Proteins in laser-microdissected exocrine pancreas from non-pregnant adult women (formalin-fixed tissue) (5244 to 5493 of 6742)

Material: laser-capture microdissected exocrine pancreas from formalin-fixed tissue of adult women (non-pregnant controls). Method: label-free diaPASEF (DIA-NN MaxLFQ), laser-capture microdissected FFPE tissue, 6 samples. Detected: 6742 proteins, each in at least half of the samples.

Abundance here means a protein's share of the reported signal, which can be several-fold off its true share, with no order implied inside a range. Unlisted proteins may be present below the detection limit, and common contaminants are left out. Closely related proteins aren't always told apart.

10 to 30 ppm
ABCB6 (ATP-binding cassette sub-family B member 6); ABCC8 (ATP-binding cassette sub-family C member 8); ABCD1 (ATP-binding cassette sub-family D member 1); ABLIM2 (Actin-binding LIM protein 2); ACACB (Acetyl-CoA carboxylase 2); ADA (Adenosine deaminase); AKR1C2 (Aldo-keto reductase family 1 member C2); AKT2 (RAC-beta serine/threonine-protein kinase); ALDH1A3 (Retinaldehyde dehydrogenase 3); ANKS1A (Ankyrin repeat and SAM domain-containing protein 1A); AP1S3 (AP-1 complex subunit sigma-3); APBB1IP (Amyloid beta A4 precursor protein-binding family B member 1-interacting protein).
APOA2 (Apolipoprotein A-II); APOB (Apolipoprotein B-100); ARFRP1 (ADP-ribosylation factor-related protein 1); ARHGAP35 (Rho GTPase-activating protein 35); ARIH2 (E3 ubiquitin-protein ligase ARIH2); ARVCF (Splicing regulator ARVCF); ATL2 (Atlastin-2); ATP11A (Phospholipid-transporting ATPase IH); ATRX (Transcriptional regulator ATRX); B4GALT4 (Beta-1,4-galactosyltransferase 4); BBS2 (BBSome complex member BBS2); BCL2L2 (Bcl-2-like protein 2).
BIRC2 (Baculoviral IAP repeat-containing protein 2); BRD1 (Bromodomain-containing protein 1); BRSK2 (Serine/threonine-protein kinase BRSK2); BTN3A3 (Butyrophilin subfamily 3 member A3); C5orf22 (UPF0489 protein C5orf22); CA1 (Carbonic anhydrase 1); CALB1 (Calbindin); CAPN6 (Calpain-6); CARNMT1 (Carnosine N-methyltransferase); CBX7 (Chromobox protein homolog 7); CBX8 (Chromobox protein homolog 8); CCDC134 (Coiled-coil domain-containing protein 134).
CCDC51 (Mitochondrial potassium channel); CDCP1 (CUB domain-containing protein 1); CDNF (Cerebral dopamine neurotrophic factor); CHGB (Secretogranin-1); CHRM3 (Muscarinic acetylcholine receptor M3); CLIC6 (Chloride intracellular channel protein 6); CMSS1 (Protein CMSS1); CRTC3 (CREB-regulated transcription coactivator 3); CSNK1G3 (Casein kinase I isoform gamma-3); CUSTOS (Protein CUSTOS); CWC27 (Spliceosome-associated protein CWC27 homolog); CYP4V2 (Cytochrome P450 4V2).
DCP1A (mRNA-decapping enzyme 1A); DDX51 (ATP-dependent RNA helicase DDX51); DDX52 (Probable ATP-dependent RNA helicase DDX52); DENND2B (DENN domain-containing protein 2B); DENND4B (DENN domain-containing protein 4B); DGKZ (Diacylglycerol kinase zeta); DHX57 (Putative ATP-dependent RNA helicase DHX57); DNAJC25 (DnaJ homolog subfamily C member 25); DNM3 (Dynamin-3); DNMT1 (DNA (cytosine-5)-methyltransferase 1); DNTTIP2 (Deoxynucleotidyltransferase terminal-interacting protein 2); DUSP22 (Dual specificity protein phosphatase 22).
EED (Polycomb protein EED); EEPD1 (Endonuclease/exonuclease/phosphatase family domain-containing protein 1); EFEMP2 (EGF-containing fibulin-like extracellular matrix protein 2); EHBP1L1 (EH domain-binding protein 1-like protein 1); EHD3 (EH domain-containing protein 3); ELF3 (ETS-related transcription factor Elf-3); ERCC2 (General transcription and DNA repair factor IIH helicase subunit XPD); FAM177A1 (Protein FAM177A1); FAM83F (Protein FAM83F); FCGR3A (Low affinity immunoglobulin gamma Fc region receptor III-A); FCHO2 (F-BAR domain only protein 2); FMOD (Fibromodulin).
GABARAPL2 (Gamma-aminobutyric acid receptor-associated protein-like 2); GPAT3 (Glycerol-3-phosphate acyltransferase 3); GPC4 (Glypican-4); GPR107 (Protein GPR107); HAT1 (Histone acetyltransferase type B catalytic subunit); HERC1 (Probable E3 ubiquitin-protein ligase HERC1); HK3 (Hexokinase-3); HPS5 (BLOC-2 complex member HPS5); HTRA1 (Serine protease HTRA1); IFT122 (Intraflagellar transport protein 122 homolog); IGF2BP2 (Insulin-like growth factor 2 mRNA-binding protein 2); IGSF1 (Immunoglobulin superfamily member 1).
INTS7 (Integrator complex subunit 7); IRF2BP1 (Interferon regulatory factor 2-binding protein 1); JMY (Junction-mediating and -regulatory protein); JPT1 (Jupiter microtubule associated homolog 1); KANK1 (KN motif and ankyrin repeat domain-containing protein 1); KIAA1191 (Putative monooxygenase p33MONOX); KIF13A (Kinesin-like protein KIF13A); KIF3A (Kinesin-like protein KIF3A); KIFAP3 (Kinesin-associated protein 3); KMT2A (Histone-lysine N-methyltransferase 2A); LDLRAP1 (Low density lipoprotein receptor adapter protein 1); LENG8 (Leukocyte receptor cluster member 8).
LEO1 (RNA polymerase-associated protein LEO1); LIMCH1 (LIM and calponin homology domains-containing protein 1); LLGL1 (Lethal(2) giant larvae protein homolog 1); LLPH (Protein LLP homolog); LMOD1 (Leiomodin-1); LSP1 (Lymphocyte-specific protein 1); M6PR (Cation-dependent mannose-6-phosphate receptor); MAD2L1 (Mitotic spindle assembly checkpoint protein MAD2A); MADD (MAP kinase-activating death domain protein); MAMDC2 (MAM domain-containing protein 2); MAP1A (Microtubule-associated protein 1A); MAP4K2 (Mitogen-activated protein kinase kinase kinase kinase 2).
MAU2 (MAU2 chromatid cohesion factor homolog); MCAT (Malonyl-CoA-acyl carrier protein transacylase, mitochondrial); MED23 (Mediator of RNA polymerase II transcription subunit 23); MED25 (Mediator of RNA polymerase II transcription subunit 25); MED30 (Mediator of RNA polymerase II transcription subunit 30); MEN1 (Menin); METTL1 (tRNA (guanine-N(7)-)-methyltransferase); Mgu (Uroporphyrinogen-III synthase); MIER1 (Mesoderm induction early response protein 1); MLKL (Mixed lineage kinase domain-like protein); MLST8 (Target of rapamycin complex subunit LST8); MMP7 (Matrilysin).
MOB3C (MOB kinase activator 3C); MPZL1 (Myelin protein zero-like protein 1); MRM1 (rRNA methyltransferase 1, mitochondrial); MRPL14 (Large ribosomal subunit protein uL14m); MRPL51 (Large ribosomal subunit protein mL51); MRPS30 (Large ribosomal subunit protein mL65); MRPS35 (Small ribosomal subunit protein mS35); MTMR14 (Phosphatidylinositol-3,5-bisphosphate 3-phosphatase MTMR14); MTMR3 (Phosphatidylinositol-3,5-bisphosphate 3-phosphatase MTMR3); MYCT1 (Myc target protein 1); MZB1 (Marginal zone B- and B1-cell-specific protein); MZT2B (Mitotic-spindle organizing protein 2B).
NDUFAF1 (Complex I intermediate-associated protein 30, mitochondrial); NEDD1 (Protein NEDD1); NFATC2IP (NFATC2-interacting protein); NME6 (Nucleoside diphosphate kinase 6); NMI (N-myc-interactor); NOL10 (Nucleolar protein 10); NOL4 (Nucleolar protein 4); NOS3 (Nitric oxide synthase 3); NPM2 (Nucleoplasmin-2); NR2C2AP (Nuclear receptor 2C2-associated protein); NT5DC1 (5'-nucleotidase domain-containing protein 1); OSBPL10 (Oxysterol-binding protein-related protein 10).
OSBPL11 (Oxysterol-binding protein-related protein 11); OXR1 (Oxidation resistance protein 1); PALMD (Palmdelphin); PALS1 (Protein PALS1); PCID2 (PCI domain-containing protein 2); PDCL (Phosducin-like protein); PDE6D (Retinal rod rhodopsin-sensitive cGMP 3',5'-cyclic phosphodiesterase subunit delta); PDPK1 (3-phosphoinositide-dependent protein kinase 1); PEX16 (Peroxisomal membrane protein PEX16); PHC2 (Polyhomeotic-like protein 2); PHKA1 (Phosphorylase b kinase regulatory subunit alpha, skeletal muscle isoform); PHLDB2 (Pleckstrin homology-like domain family B member 2).
PISD (Phosphatidylserine decarboxylase proenzyme, mitochondrial); PLCXD3 (PI-PLC X domain-containing protein 3); PLXDC2 (Plexin domain-containing protein 2); PLXNB1 (Plexin-B1); POP7 (Ribonuclease P protein subunit p20); POSTN (Periostin); PPAN (Suppressor of SWI4 1 homolog); PPP1R10 (Serine/threonine-protein phosphatase 1 regulatory subunit 10); PRKAB1 (5'-AMP-activated protein kinase subunit beta-1); PRMT6 (Protein arginine N-methyltransferase 6); PRORP (Mitochondrial ribonuclease P catalytic subunit); PRXL2B (Prostamide/prostaglandin F synthase).
PRXL2C (Peroxiredoxin-like 2C); PSME3IP1 (PSME3-interacting protein); PTK2B (Protein-tyrosine kinase 2-beta); PTPRE (Receptor-type tyrosine-protein phosphatase epsilon); PXDC1 (PX domain-containing protein 1); RAB17 (Ras-related protein Rab-17); RBM27 (RNA-binding protein 27); RBSN (Rabenosyn-5); REPS2 (RalBP1-associated Eps domain-containing protein 2); RFX3 (Transcription factor RFX3); RNLS (Renalase); RPF1 (Ribosome production factor 1).
SCG3 (Secretogranin-3); SDK1 (Protein sidekick-1); SEC14L2 (SEC14-like protein 2); SESN2 (Sestrin-2); SFSWAP (Splicing factor, suppressor of white-apricot homolog); SGF29 (SAGA-associated factor 29); SH2B1 (SH2B adapter protein 1); SHANK3 (SH3 and multiple ankyrin repeat domains protein 3); SIRT1 (NAD-dependent protein deacetylase sirtuin-1); SIRT6 (NAD-dependent protein deacylase sirtuin-6); SLC12A7 (Solute carrier family 12 member 7); SLC12A8 (Solute carrier family 12 member 8).
SLC25A40 (Mitochondrial glutathione transporter SLC25A40); SLC2A1 (Solute carrier family 2, facilitated glucose transporter member 1); SLC30A1 (Proton-coupled zinc antiporter SLC30A1); SLC30A6 (Zinc transporter 6); SLC3A1 (Amino acid transporter heavy chain SLC3A1); SLC9A1 (Sodium/hydrogen exchanger 1); SMARCD1 (SWI/SNF-related matrix-associated actin-dependent regulator of chromatin subfamily D member 1); SMG9 (Nonsense-mediated mRNA decay factor SMG9); SNCA (Alpha-synuclein); SNIP1 (Smad nuclear-interacting protein 1); SNX29 (Sorting nexin-29); SOS1 (Son of sevenless homolog 1).
SPAST (Spastin); SPPL2A (Signal peptide peptidase-like 2A); SPTLC2 (Serine palmitoyltransferase 2); ST3GAL1 (CMP-N-acetylneuraminate-beta-galactosamide-alpha-2,3-sialyltransferase 1); STK10 (Serine/threonine-protein kinase 10); STK16 (Serine/threonine-protein kinase 16); STK4 (Serine/threonine-protein kinase 4); SULT1A3/SULT1A4 (Sulfotransferase 1A3); SYNJ1 (Synaptojanin-1); TAF5 (Transcription initiation factor TFIID subunit 5); TAX1BP1 (Tax1-binding protein 1); TBC1D8 (TBC1 domain family member 8).
TELO2 (Telomere length regulation protein TEL2 homolog); TIMM10B (Mitochondrial import inner membrane translocase subunit Tim10 B); TIMMDC1 (Complex I assembly factor TIMMDC1, mitochondrial); TMCC3 (Transmembrane and coiled-coil domain protein 3); TMEM104 (Transmembrane protein 104); TMEM177 (Transmembrane protein 177); TMEM223 (Transmembrane protein 223); TMEM260 (Protein O-mannosyl-transferase TMEM260); TMOD2 (Tropomodulin-2); TRAPPC10 (Trafficking protein particle complex subunit 10); TRAPPC2L (Trafficking protein particle complex subunit 2-like protein); TRIM46 (Tripartite motif-containing protein 46).
TRMT61A (tRNA (adenine(58)-N(1))-methyltransferase catalytic subunit TRMT61A); TSPYL5 (Testis-specific Y-encoded-like protein 5); TTC13 (Tetratricopeptide repeat protein 13); UBAP2 (Ubiquitin-associated protein 2); UBR7 (Putative E3 ubiquitin-protein ligase UBR7); UCK1 (Uridine-cytidine kinase 1); UEVLD (Ubiquitin-conjugating enzyme E2 variant 3); UHRF2 (E3 ubiquitin-protein ligase UHRF2); UPF3A (Regulator of nonsense transcripts 3A); URB2 (Unhealthy ribosome biogenesis protein 2 homolog); USP25 (Ubiquitin carboxyl-terminal hydrolase 25); VAMP3 (Vesicle-associated membrane protein 3).
VMA22 (Vacuolar ATPase assembly protein VMA22); VPS13D (Intermembrane lipid transfer protein VPS13D); WASHC3 (WASH complex subunit 3); YPEL5 (Protein yippee-like 5); ZFTRAF1 (Zinc finger TRAF-type-containing protein 1); ZFYVE16 (Zinc finger FYVE domain-containing protein 16); ZMAT2 (Zinc finger matrin-type protein 2); ZNF318 (Zinc finger protein 318); ZNF830 (Zinc finger protein 830); ZSWIM8 (Zinc finger SWIM domain-containing protein 8).